Title: HTRA2 (HtrA serine peptidase 2), Equus caballus [ENSECAP00000000520]

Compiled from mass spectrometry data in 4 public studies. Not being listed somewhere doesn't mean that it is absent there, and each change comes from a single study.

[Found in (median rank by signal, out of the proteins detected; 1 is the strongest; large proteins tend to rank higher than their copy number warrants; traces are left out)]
  right ventricle; rank 1400 of 4600 (1 study)
  left atrium; rank 1400 of 3500 (2 studies)
  left ventricle; rank 1500 of 3600 (2 studies, 1300 to 1700)
  right atrium; rank 1800 of 3900 (2 studies, 1700 to 1900)
  superficial digital flexor tendon; rank 2800 of 4600 (1 study)